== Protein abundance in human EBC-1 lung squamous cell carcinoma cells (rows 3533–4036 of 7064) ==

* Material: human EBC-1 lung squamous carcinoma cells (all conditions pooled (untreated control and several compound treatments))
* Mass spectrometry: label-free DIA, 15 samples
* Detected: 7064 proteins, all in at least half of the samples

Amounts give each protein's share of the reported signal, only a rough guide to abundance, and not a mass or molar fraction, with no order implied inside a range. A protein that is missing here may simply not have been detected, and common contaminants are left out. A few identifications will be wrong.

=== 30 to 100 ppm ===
Gene	Name
A0A0Y0BS51	CUB domain containing protein 1
ACAP2	Arf-GAP with coiled-coil, ANK repeat and PH domain-containing protein 2
ACOT11	Acyl-coenzyme A thioesterase 11
ACSL4	Long-chain-fatty-acid--CoA ligase 4
ADD2	Beta-adducin
ADGRG1	Adhesion G-protein coupled receptor G1
ADPGK	ADP-dependent glucokinase
AGFG2	Arf-GAP domain and FG repeat-containing protein 2
AGPAT5	1-acyl-sn-glycerol-3-phosphate acyltransferase epsilon
AGRN	Agrin
AK3	GTP:AMP phosphotransferase AK3, mitochondrial
AKAP12	A-kinase anchor protein 12
ALG8	Dolichyl pyrophosphate Glc1Man9GlcNAc2 alpha-1,3-glucosyltransferase
AMPD2	AMP deaminase 2
ANKS1A	Ankyrin repeat and SAM domain-containing protein 1A
APOE	Apolipoprotein E
APPL1	DCC-interacting protein 13-alpha
ARHGAP32	Rho GTPase-activating protein 32
ARHGEF16	Rho guanine nucleotide exchange factor 16
ARHGEF2	Rho guanine nucleotide exchange factor 2
ARIH1	E3 ubiquitin-protein ligase ARIH1
ARL6IP4	ADP-ribosylation factor-like protein 6-interacting protein 4
ARPIN	Arpin
ASB6	Ankyrin repeat and SOCS box protein 6
ATAD2	ATPase family AAA domain-containing protein 2
ATG16L1	Autophagy-related protein 16-1
ATG5	Autophagy protein 5
ATL1	Atlastin-1
ATPAF1	ATP synthase mitochondrial F1 complex assembly factor 1
B3KM62	cDNA FLJ10371 fis, clone NT2RM2001903, highly similar to Homo sapiens ubiquitin protein ligase E3 component n-recognin 4 (UBR4), mRNA
BANP	Protein BANP
BAZ1A	Bromodomain adjacent to zinc finger domain protein 1A
BBX	HMG box transcription factor BBX
BCAT2	Branched-chain-amino-acid aminotransferase, mitochondrial
BCL9L	B-cell CLL/lymphoma 9-like protein
BET1L	BET1-like protein
BICD2	Protein bicaudal D homolog 2
BLOC1S3	Biogenesis of lysosome-related organelles complex 1 subunit 3
BNIP3	BCL2/adenovirus E1B 19 kDa protein-interacting protein 3
BOLA1	BolA-like protein 1
BORCS7	BLOC-1-related complex subunit 7
BPGM	Bisphosphoglycerate mutase
BPTF	Nucleosome-remodeling factor subunit BPTF
BRAT1	Integrator complex assembly factor BRAT1
C19orf25	UPF0449 protein C19orf25
C1orf122	Uncharacterized protein C1orf122
C1orf198	Uncharacterized protein C1orf198
C2orf49	Ashwin
C4orf33	UPF0462 protein C4orf33
C6orf47	Uncharacterized protein C6orf47
CAMK1D	Calcium/calmodulin-dependent protein kinase type 1D
CARD19	Caspase recruitment domain-containing protein 19
CCDC167	Coiled-coil domain-containing protein 167
CCDC22	Coiled-coil domain-containing protein 22
CCDC50	Coiled-coil domain-containing protein 50
CCNT1	Cyclin-T1
CCNY	Cyclin-Y
CCPG1	Cell cycle progression protein 1
CDC42BPG	Serine/threonine-protein kinase MRCK gamma
CDC42EP3	Cdc42 effector protein 3
CDCP1	CUB domain-containing protein 1
CDKAL1	Threonylcarbamoyladenosine tRNA methylthiotransferase
CDKN1C	Cyclin-dependent kinase inhibitor 1C
CENPB	Major centromere autoantigen B
CEP131	Centrosomal protein of 131 kDa
CEP170B	Centrosomal protein of 170 kDa protein B
CGGBP1	CGG triplet repeat-binding protein 1
CGN	Cingulin
CHCHD1	Small ribosomal subunit protein mS37
CHFR	E3 ubiquitin-protein ligase CHFR
CHID1	Chitinase domain-containing protein 1
CIP2A	Protein CIP2A
CISD3	CDGSH iron-sulfur domain-containing protein 3, mitochondrial
CKS1B	Cyclin-dependent kinases regulatory subunit 1
CMC4	Cx9C motif-containing protein 4
CMTR1	Cap-specific mRNA (nucleoside-2'-O-)-methyltransferase 1
CNOT2	CCR4-NOT transcription complex subunit 2
CNOT9	CCR4-NOT transcription complex subunit 9
COA4	Cytochrome c oxidase assembly factor 4 homolog, mitochondrial
COG6	Conserved oligomeric Golgi complex subunit 6
COIL	Coilin
COMMD3	COMM domain-containing protein 3
COMMD5	COMM domain-containing protein 5
COMMD6	COMM domain-containing protein 6
COMMD9	COMM domain-containing protein 9
COQ5	2-methoxy-6-polyprenyl-1,4-benzoquinol methylase, mitochondrial
COQ8A	Atypical kinase COQ8A, mitochondrial
COX19	Cytochrome c oxidase assembly protein COX19
CPSF2	Cleavage and polyadenylation specificity factor subunit 2
CRAT	Carnitine O-acetyltransferase
CRB3	Protein crumbs homolog 3
CROCC	Rootletin
CSNK1A1	Casein kinase I isoform alpha
CTBS	Di-N-acetylchitobiase
CUL2	Cullin-2
CUL3	Cullin-3
CUL4A	Cullin-4A
CUSTOS	Protein CUSTOS
CUTA	Protein CutA
DAB2	Disabled homolog 2
DCAF1	DDB1- and CUL4-associated factor 1
DCAF16	DDB1- and CUL4-associated factor 16
DCBLD2	Discoidin, CUB and LCCL domain-containing protein 2
DCP1A	mRNA-decapping enzyme 1A
DCTN4	Dynactin subunit 4
DDX20	Probable ATP-dependent RNA helicase DDX20
DDX31	ATP-dependent DNA helicase DDX31
DDX49	Probable ATP-dependent RNA helicase DDX49
DDX52	Probable ATP-dependent RNA helicase DDX52
DHRS1	Dehydrogenase/reductase SDR family member 1
DHX35	Probable ATP-dependent RNA helicase DHX35
DIS3L2	DIS3-like exonuclease 2
DKK1	Dickkopf-related protein 1
DLGAP5	Disks large-associated protein 5
DMAP1	DNA methyltransferase 1-associated protein 1
DMXL2	DmX-like protein 2
DNMT3A	DNA (cytosine-5)-methyltransferase 3A
DPAGT1	UDP-N-acetylglucosamine--dolichyl-phosphate N-acetylglucosaminephosphotransferase
DRG2	Developmentally-regulated GTP-binding protein 2
EAPP	E2F-associated phosphoprotein
ECHDC1	Ethylmalonyl-CoA decarboxylase
ECSIT	Evolutionarily conserved signaling intermediate in Toll pathway, mitochondrial
EED	Polycomb protein EED
EHMT2	Histone-lysine N-methyltransferase EHMT2
EIF3M	Eukaryotic translation initiation factor 3 subunit M
EIPR1	EARP and GARP complex-interacting protein 1
ELP1	Elongator complex protein 1
ELP2	Elongator complex protein 2
EMC10	ER membrane protein complex subunit 10
ENAH	Protein enabled homolog
ENPP1	Ectonucleotide pyrophosphatase/phosphodiesterase family member 1
ERBB2	Receptor tyrosine-protein kinase erbB-2
ERG28	Ergosterol biosynthetic protein 28 homolog
ESRP2	Epithelial splicing regulatory protein 2
EXD2	Exonuclease 3'-5' domain-containing protein 2
EXOC1	Exocyst complex component 1
FARP1	FERM, ARHGEF and pleckstrin domain-containing protein 1
FAS	Tumor necrosis factor receptor superfamily member 6
FHOD1	FH1/FH2 domain-containing protein 1
FILIP1	Filamin-A-interacting protein 1
FILIP1L	Filamin A-interacting protein 1-like
FLOT2	Flotillin-2
FMNL2	Formin-like protein 2
FNBP4	Formin-binding protein 4
FOSL1	Fos-related antigen 1
FOXRED1	FAD-dependent oxidoreductase domain-containing protein 1
FRRS1	Ferric-chelate reductase 1
FTL	Ferritin light chain
GABPA	GA-binding protein alpha chain
GET4	Golgi to ER traffic protein 4 homolog
GGA1	ADP-ribosylation factor-binding protein GGA1
GGA2	ADP-ribosylation factor-binding protein GGA2
GINS3	DNA replication complex GINS protein PSF3
GIT2	ARF GTPase-activating protein GIT2
GLA	Alpha-galactosidase A
GMPR2	GMP reductase 2
GNE	Bifunctional UDP-N-acetylglucosamine 2-epimerase/N-acetylmannosamine kinase
GNL2	Nucleolar GTP-binding protein 2
GNPDA1	Glucosamine-6-phosphate deaminase 1
GNPNAT1	Glucosamine 6-phosphate N-acetyltransferase
GNPTG	N-acetylglucosamine-1-phosphotransferase subunit gamma
GOLGA1	Golgin subfamily A member 1
GOLGA5	Golgin subfamily A member 5
GOLGA7	Golgin subfamily A member 7
GRAMD1C	Protein Aster-C
GRIPAP1	GRIP1-associated protein 1
GTF2H1	General transcription factor IIH subunit 1
GTPBP10	GTP-binding protein 10
HAUS1	HAUS augmin-like complex subunit 1
HAUS4	HAUS augmin-like complex subunit 4
HECTD4	Probable E3 ubiquitin-protein ligase HECTD4
HELZ2	3'-5' exoribonuclease HELZ2
HERC1	Probable E3 ubiquitin-protein ligase HERC1
HLA-DRA	HLA class II histocompatibility antigen, DR alpha chain
HMOX1	Heme oxygenase 1
HOOK1	Protein Hook homolog 1
HP1BP3	Heterochromatin protein 1-binding protein 3
HSCB	Iron-sulfur cluster co-chaperone protein HscB
HSD17B11	Estradiol 17-beta-dehydrogenase 11
HSF1	Heat shock factor protein 1
HSPA4L	Heat shock 70 kDa protein 4L
HSPB1	Heat shock protein beta-1
IFI16	Gamma-interferon-inducible protein 16
IFT22	Intraflagellar transport protein 22 homolog
IFT25	Intraflagellar transport protein 25 homolog
IFT27	Intraflagellar transport protein 27 homolog
IMPDH1	Inosine-5'-monophosphate dehydrogenase 1
INSR	Insulin receptor
INTS11	Integrator complex subunit 11
IRF3	Interferon regulatory factor 3
ITPRID2	Protein ITPRID2
ITSN2	Intersectin-2
JUND	Transcription factor JunD
KAT7	Histone acetyltransferase KAT7
KCMF1	E3 ubiquitin-protein ligase KCMF1
KCTD10	BTB/POZ domain-containing adapter for CUL3-mediated RhoA degradation protein 3
KDM5C	Lysine-specific demethylase 5C
KIFBP	KIF-binding protein
KIN	DNA/RNA-binding protein KIN17
LAMA3	Laminin subunit alpha-3
LENG8	Leukocyte receptor cluster member 8
LLGL1	Lethal(2) giant larvae protein homolog 1
LPCAT3	Lysophospholipid acyltransferase 5
LRRC20	Leucine-rich repeat-containing protein 20
LRRC40	Leucine-rich repeat-containing protein 40
LRWD1	Leucine-rich repeat and WD repeat-containing protein 1
LTV1	Protein LTV1 homolog
LYSMD2	LysM and putative peptidoglycan-binding domain-containing protein 2
MACC1	Metastasis-associated in colon cancer protein 1
MAFG	Transcription factor MafG
MAGI1	Membrane-associated guanylate kinase, WW and PDZ domain-containing protein 1
MAIP1	m-AAA protease-interacting protein 1, mitochondrial
MANBA	Beta-mannosidase
MAP1B	Microtubule-associated protein 1B
MAP9	Microtubule-associated protein 9
MARCHF5	E3 ubiquitin-protein ligase MARCHF5
MBIP	MAP3K12-binding inhibitory protein 1
MDK	Midkine
MEAF6	Chromatin modification-related protein MEAF6
MED15	Mediator of RNA polymerase II transcription subunit 15
MED18	Mediator of RNA polymerase II transcription subunit 18
MED27	Mediator of RNA polymerase II transcription subunit 27
MED4	Mediator of RNA polymerase II transcription subunit 4
MGME1	Mitochondrial genome maintenance exonuclease 1
MICALL2	MICAL-like protein 2
MICU1	Calcium uptake protein 1, mitochondrial
MIEF1	Mitochondrial ribosome and complex I assembly factor AltMIEF1
MIPEP	Mitochondrial intermediate peptidase
MLF2	Myeloid leukemia factor 2
MLH1	DNA mismatch repair protein Mlh1
MLKL	Mixed lineage kinase domain-like protein
MLLT1	Protein ENL
MMS19	MMS19 nucleotide excision repair protein homolog
MOB3A	MOB kinase activator 3A
MOB4	MOB-like protein phocein
MOCS2	Molybdopterin synthase sulfur carrier subunit
MPG	DNA-3-methyladenine glycosylase
MRPL3	Large ribosomal subunit protein uL3m
MRPL55	Large ribosomal subunit protein mL55
MRPS15	Small ribosomal subunit protein uS15m
MTFR1L	Mitochondrial fission regulator 1-like
MTHFD1L	Monofunctional C1-tetrahydrofolate synthase, mitochondrial
MTRFR	Mitochondrial translation release factor in rescue
MUC16	Mucin-16
MVK	Mevalonate kinase
MYEF2	Myelin expression factor 2
NAA20	N-alpha-acetyltransferase 20
NAALADL2	Inactive N-acetylated-alpha-linked acidic dipeptidase-like protein 2
NAGPA	N-acetylglucosamine-1-phosphodiester alpha-N-acetylglucosaminidase
NCAPG	Condensin complex subunit 3
NCDN	Neurochondrin
NCKIPSD	NCK-interacting protein with SH3 domain
NDUFAF7	Protein arginine methyltransferase NDUFAF7, mitochondrial
NECAP2	Adaptin ear-binding coat-associated protein 2
NEK7	Serine/threonine-protein kinase Nek7
NEK9	Serine/threonine-protein kinase Nek9
NEMF	Ribosome quality control complex subunit NEMF
NFKBIA	NF-kappa-B inhibitor alpha
NISCH	Nischarin
NMRAL1	NmrA-like family domain-containing protein 1
NOL10	Nucleolar protein 10
NOL12	Nucleolar protein 12
NOPCHAP1	NOP protein chaperone 1
NRIP1	Nuclear receptor-interacting protein 1
NRM	Nurim
NSMCE2	E3 SUMO-protein ligase NSE2
NSMCE4A	Non-structural maintenance of chromosomes element 4 homolog A
NUDT1	Oxidized purine nucleoside triphosphate hydrolase
NUMB	Protein numb homolog
OGFOD3	2-oxoglutarate and iron-dependent oxygenase domain-containing protein 3
OSBPL9	Oxysterol-binding protein-related protein 9
PALS2	Protein PALS2
PARG	Poly(ADP-ribose) glycohydrolase
PBXIP1	Pre-B-cell leukemia transcription factor-interacting protein 1
PCID2	PCI domain-containing protein 2
PDCD2L	Programmed cell death protein 2-like
PDCL	Phosducin-like protein
PELO	Protein pelota homolog
PHACTR4	Phosphatase and actin regulator 4
PHAF1	Phagosome assembly factor 1
PHF23	PHD finger protein 23
PHF3	PHD finger protein 3
PHLDB1	Pleckstrin homology-like domain family B member 1
PHLPP1	PH domain leucine-rich repeat-containing protein phosphatase 1
PIAS4	E3 SUMO-protein ligase PIAS4
PIGT	GPI-anchor transamidase component PIGT
PINX1	PIN2/TERF1-interacting telomerase inhibitor 1
PIP4K2B	Phosphatidylinositol 5-phosphate 4-kinase type-2 beta
PLA2G15	Lysosomal phospholipase A and acyltransferase
PLAA	Phospholipase A-2-activating protein
PNPLA6	Patatin-like phospholipase domain-containing protein 6
POGLUT1	Protein O-glucosyltransferase 1
POLD4	DNA polymerase delta subunit 4
POLR1D	DNA-directed RNA polymerases I and III subunit RPAC2
POLR3A	DNA-directed RNA polymerase III subunit RPC1
POLR3E	DNA-directed RNA polymerase III subunit RPC5
POP7	Ribonuclease P protein subunit p20
PPAN	Suppressor of SWI4 1 homolog
PPIC	Peptidyl-prolyl cis-trans isomerase C
PPM1B	Protein phosphatase 1B
PPP1R35	Protein phosphatase 1 regulatory subunit 35
PPP2R1B	Serine/threonine-protein phosphatase 2A 65 kDa regulatory subunit A beta isoform
PPP4C	Serine/threonine-protein phosphatase 4 catalytic subunit
PPP4R1	Serine/threonine-protein phosphatase 4 regulatory subunit 1
PRCC	Proline-rich protein PRCC
PREPL	Prolyl endopeptidase-like
PRKAB1	5'-AMP-activated protein kinase subunit beta-1
PRORP	Mitochondrial ribonuclease P catalytic subunit
PSMG2	Proteasome assembly chaperone 2
PTK7	Inactive tyrosine-protein kinase 7
PTPRJ	Receptor-type tyrosine-protein phosphatase eta
PTPRK	Receptor-type tyrosine-protein phosphatase kappa
PTTG1IP	Pituitary tumor-transforming gene 1 protein-interacting protein
PUM3	Pumilio homolog 3
PYGO2	Pygopus homolog 2
QTRT1	Queuine tRNA-ribosyltransferase catalytic subunit 1
QTRT2	Queuine tRNA-ribosyltransferase accessory subunit 2
RAB22A	Ras-related protein Rab-22A
RAB23	Ras-related protein Rab-23
RAB32	Ras-related protein Rab-32
RAB3GAP2	Rab3 GTPase-activating protein non-catalytic subunit
RAB4B	Ras-related protein Rab-4B
RAB9A	Ras-related protein Rab-9A
RABGAP1	Rab GTPase-activating protein 1
RABL6	Rab-like protein 6
RACGAP1	Rac GTPase-activating protein 1
RAI14	Ankycorbin
RALGAPA2	Ral GTPase-activating protein subunit alpha-2
RAP2B	Ras-related protein Rap-2b
RBKS	Ribokinase
RBM33	RNA-binding protein 33
RBM34	RNA-binding protein 34
RBM4B	RNA-binding protein 4B
RCL1	RNA 3'-terminal phosphate cyclase-like protein
RDH14	Retinol dehydrogenase 14
REEP4	Receptor expression-enhancing protein 4
RFX1	MHC class II regulatory factor RFX1
RFX5	DNA-binding protein RFX5
RHBDF2	Inactive rhomboid protein 2
RICTOR	Rapamycin-insensitive companion of mTOR
RIPK1	Receptor-interacting serine/threonine-protein kinase 1
RLF	Zinc finger protein Rlf
RNASEH2B	Ribonuclease H2 subunit B
RNASEH2C	Ribonuclease H2 subunit C
RO60	RNA-binding protein RO60
ROCK2	Rho-associated protein kinase 2
RP9	Retinitis pigmentosa 9 protein
RPAP1	RNA polymerase II-associated protein 1
RPP14	Ribonuclease P protein subunit p14
RPUSD2	Pseudouridylate synthase RPUSD2
RRP8	Ribosomal RNA-processing protein 8
RSBN1	Lysine-specific demethylase 9
RSBN1L	Lysine-specific demethylase RSBN1L
RTCA	RNA 3'-terminal phosphate cyclase
RTL8C	Retrotransposon Gag-like protein 8C
RTTN	Rotatin
RUSF1	RUS family member 1
RWDD4	RWD domain-containing protein 4
SACM1L	Phosphatidylinositol-3-phosphatase SAC1
SAMD4B	Protein Smaug homolog 2
SARG	Specifically androgen-regulated gene protein
SCAF11	Protein SCAF11
SCEL	Sciellin
SCRN2	Secernin-2
SDE2	Splicing regulator SDE2
SDHAF3	Succinate dehydrogenase assembly factor 3, mitochondrial
SDSL	Serine dehydratase-like
SEC23A	Protein transport protein Sec23A
SEC24A	Protein transport protein Sec24A
SEC24D	Protein transport protein Sec24D
SECISBP2	Selenocysteine insertion sequence-binding protein 2
SEH1L	Nucleoporin SEH1
SEPTIN6	Septin-6
SETD7	Histone-lysine N-methyltransferase SETD7
SGPL1	Sphingosine-1-phosphate lyase 1
SGSH	N-sulphoglucosamine sulphohydrolase
SH3BP4	SH3 domain-binding protein 4
SH3D19	SH3 domain-containing protein 19
SHPK	Sedoheptulokinase
SHROOM3	Protein Shroom3
SIPA1	Signal-induced proliferation-associated protein 1
SIPA1L3	Signal-induced proliferation-associated 1-like protein 3
SIRT1	NAD-dependent protein deacetylase sirtuin-1
SLAIN2	SLAIN motif-containing protein 2
SLC1A5	Neutral amino acid transporter B(0)
SLC25A12	Electrogenic aspartate/glutamate antiporter SLC25A12, mitochondrial
SLC25A20	Mitochondrial carnitine/acylcarnitine carrier protein
SLC27A4	Long-chain fatty acid transport protein 4
SLC35E1	Solute carrier family 35 member E1
SLC37A4	Glucose-6-phosphate exchanger SLC37A4
SLC39A6	Zinc transporter ZIP6
SLC7A6	Y+L amino acid transporter 2
SLFN13	Schlafen family member 13
SLU7	Pre-mRNA-splicing factor SLU7
SLX9	Ribosome biogenesis protein SLX9 homolog
SMAP2	Stromal membrane-associated protein 2
SMARCA1	SWI/SNF-related matrix-associated actin-dependent regulator of chromatin subfamily A member 1
SMN1	Survival motor neuron protein
SMYD3	Histone-lysine N-methyltransferase SMYD3
SNAP29	Synaptosomal-associated protein 29
SNRNP27	U4/U6.U5 small nuclear ribonucleoprotein 27 kDa protein
SNX18	Sorting nexin-18
SNX4	Sorting nexin-4
SPAG1	Sperm-associated antigen 1
SPAG7	Sperm-associated antigen 7
SPART	Spartin
SPG21	Maspardin
SPINT1	Kunitz-type protease inhibitor 1
SPP1	Osteopontin
SRA1	Steroid receptor RNA activator 1
SRP19	Signal recognition particle 19 kDa protein
SSBP3	Single-stranded DNA-binding protein 3
STAM2	Signal transducing adapter molecule 2
STBD1	Starch-binding domain-containing protein 1
STEAP3	Metalloreductase STEAP3
STK10	Serine/threonine-protein kinase 10
STK38	Serine/threonine-protein kinase 38
STMN3	Stathmin-3
STX17	Syntaxin-17
STX5	Syntaxin-5
SUPT4H1	Transcription elongation factor SPT4
SUZ12	Polycomb protein SUZ12
SYK	Tyrosine-protein kinase SYK
SZT2	KICSTOR complex protein SZT2
TACC3	Transforming acidic coiled-coil-containing protein 3
TAF7	Transcription initiation factor TFIID subunit 7
TAP2	Antigen peptide transporter 2
TASOR	Protein TASOR
TBC1D10B	TBC1 domain family member 10B
TCEAL1	Transcription elongation factor A protein-like 1
TDP2	Tyrosyl-DNA phosphodiesterase 2
TFB1M	Dimethyladenosine transferase 1, mitochondrial
THOC5	THO complex subunit 5
TINAGL1	Tubulointerstitial nephritis antigen-like
TLE5	TLE family member 5
TLK2	Serine/threonine-protein kinase tousled-like 2
TMBIM6	Bax inhibitor 1
TMCC3	Transmembrane and coiled-coil domain protein 3
TMED3	Transmembrane emp24 domain-containing protein 3
TMEM106B	Transmembrane protein 106B
TMEM126A	Transmembrane protein 126A
TMEM14C	Transmembrane protein 14C
TMEM63A	Mechanosensitive cation channel TMEM63A
TMEM70	Transmembrane protein 70, mitochondrial
TMOD2	Tropomodulin-2
TMX2	Thioredoxin-related transmembrane protein 2
TNPO3	Transportin-3
TOE1	Target of EGR1 protein 1
TOM1L1	TOM1-like protein 1
TP53I11	Tumor protein p53-inducible protein 11
TPRKB	EKC/KEOPS complex subunit TPRKB
TPX2	Targeting protein for Xklp2
TRAM1	Translocating chain-associated membrane protein 1
TRAPPC2L	Trafficking protein particle complex subunit 2-like protein
TRIM21	E3 ubiquitin-protein ligase TRIM21
TRIM24	Transcription intermediary factor 1-alpha
TRIP12	E3 ubiquitin-protein ligase TRIP12
TRMT1L	tRNA (guanine(27)-N(2))-dimethyltransferase
TRNT1	CCA tRNA nucleotidyltransferase 1, mitochondrial
TSPYL1	Testis-specific Y-encoded-like protein 1
TTI2	TELO2-interacting protein 2
TTN	Titin
TUBGCP2	Gamma-tubulin complex component 2
TUT7	Terminal uridylyltransferase 7
TXNRD2	Thioredoxin reductase 2, mitochondrial
UBE2Q1	Ubiquitin-conjugating enzyme E2 Q1
UBE3C	Ubiquitin-protein ligase E3C
UBE4B	Ubiquitin conjugation factor E4 B
UPF3B	Regulator of nonsense transcripts 3B
UQCC1	Ubiquinol-cytochrome c reductase complex assembly factor 1
UQCC6	Ubiquinol-cytochrome c reductase complex assembly factor 6
URI1	Unconventional prefoldin RPB5 interactor 1
USP28	Ubiquitin carboxyl-terminal hydrolase 28
USP36	Ubiquitin carboxyl-terminal hydrolase 36
USP48	Ubiquitin carboxyl-terminal hydrolase 48
UTP6	U3 small nucleolar RNA-associated protein 6 homolog
VARS2	Valine--tRNA ligase, mitochondrial
VIPAS39	Spermatogenesis-defective protein 39 homolog
VMP1	Vacuole membrane protein 1
VPS16	Vacuolar protein sorting-associated protein 16 homolog
VPS37B	Vacuolar protein sorting-associated protein 37B
VPS53	Vacuolar protein sorting-associated protein 53 homolog
WASH3P	Putative WAS protein family homolog 3
WDR46	WD repeat-containing protein 46
WTAP	Pre-mRNA-splicing regulator WTAP
WWP2	NEDD4-like E3 ubiquitin-protein ligase WWP2
WWTR1	WW domain-containing transcription regulator protein 1
XDH	Xanthine dehydrogenase/oxidase
XRN1	5'-3' exoribonuclease 1
YBEY	Endoribonuclease YbeY
YEATS4	YEATS domain-containing protein 4
YTHDF1	YTH domain-containing family protein 1
ZBTB1	Zinc finger and BTB domain-containing protein 1
ZFAND5	AN1-type zinc finger protein 5
ZKSCAN1	Zinc finger protein with KRAB and SCAN domains 1
ZMYM4	Zinc finger MYM-type protein 4
ZNF114	Zinc finger protein 114
ZNF22	Zinc finger protein 22
ZNF280C	Zinc finger protein 280C
ZNF3	Zinc finger protein 3
ZNF384	Zinc finger protein 384
ZNF512B	Zinc finger protein 512B
ZNF608	Zinc finger protein 608
ZSWIM8	Zinc finger SWIM domain-containing protein 8